**A0A3Q7GYB4 – Tr-type G domain-containing protein in Solanum lycopersicum**

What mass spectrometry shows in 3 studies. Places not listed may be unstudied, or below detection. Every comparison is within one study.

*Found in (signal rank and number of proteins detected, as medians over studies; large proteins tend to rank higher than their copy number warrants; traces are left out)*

- stamen	no. 220 of 2100 (1 study)
- leaf	no. 310 of 2100 (1 study)

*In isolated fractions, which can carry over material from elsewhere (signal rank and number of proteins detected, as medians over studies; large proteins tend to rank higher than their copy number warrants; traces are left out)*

- phloem exudate	no. 320 of 1900 (1 study)